Title: FKTN, Ribitol-5-phosphate transferase FKTN, Homo sapiens

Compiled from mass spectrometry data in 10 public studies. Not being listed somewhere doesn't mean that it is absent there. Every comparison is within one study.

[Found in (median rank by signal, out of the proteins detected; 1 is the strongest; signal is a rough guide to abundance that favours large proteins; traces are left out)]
embryonic stem cells  no. 3700 of 7200 (1 study)
LM2 cells  no. 4100 of 7400 (1 study)
germinal vesicle oocytes  no. 3700 of 6000 (1 study)
MDA-MB-468 cells  no. 6400 of 11000 (1 study)
D283 Med cells  no. 6600 of 9600 (1 study)

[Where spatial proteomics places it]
cytosol  SGBS preadipocytes

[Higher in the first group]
FBL knockdown vs scrambled control, 96 h, in cultured human cells: 1.5× (n=3)
compound T (48 h) vs DMSO, in human LNCaP cells: 1.7× (n=3)

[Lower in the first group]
embryoid body differentiation vs undifferentiated stem cells, in embryoid bodies differentiated from human H9 embryonic stem cells vs human H9 embryonic stem cells: 1.4× (n=3)

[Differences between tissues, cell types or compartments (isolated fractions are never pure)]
late vs early endosomes, infected without amphotericin B, in Homo sapiens A549 cells: 1.8× lower (n=3)